# bcp1 Peroxiredoxin bcp1, Schizosaccharomyces pombe [O94561]

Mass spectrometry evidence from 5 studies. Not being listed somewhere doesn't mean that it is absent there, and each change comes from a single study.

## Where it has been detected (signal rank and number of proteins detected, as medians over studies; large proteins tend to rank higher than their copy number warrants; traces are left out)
  cultured cells | no. 1400 of 2400 (3 studies, 1300 to 1400)

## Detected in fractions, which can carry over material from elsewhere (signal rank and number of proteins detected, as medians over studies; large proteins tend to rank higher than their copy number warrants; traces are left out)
  cultured cells, culture medium | no. 740 of 2800 (1 study)

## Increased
  phosphate-free medium for 4 h vs before starvation [Schizosaccharomyces pombe whole-cell lysates]: 1.9x
  phosphate-free medium for 8 h vs before starvation [Schizosaccharomyces pombe whole-cell lysates]: 4x
  phosphate-free medium for 12 h vs before starvation [Schizosaccharomyces pombe whole-cell lysates]: 4.8x
  phosphate-free medium for 24 h vs before starvation [Schizosaccharomyces pombe whole-cell lysates]: 5.5x